ENPP5 Ectonucleotide pyrophosphatase/phosphodiesterase family member 5 in Sus scrofa

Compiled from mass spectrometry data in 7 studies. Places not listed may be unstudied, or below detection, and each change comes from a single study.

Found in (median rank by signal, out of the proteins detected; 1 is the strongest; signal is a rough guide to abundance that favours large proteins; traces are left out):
kidney: #1200 of 3300 (1 study)
endometrium: #2800 of 5100 (1 study)
anterior pituitary cells: #3500 of 6400 (1 study)
pancreatic ductal organoids: #4200 of 8300 (1 study)
pituitary gland: #4000 of 6400 (1 study)
lung: #4100 of 6100 (1 study)
pancreas: #4600 of 6900 (1 study)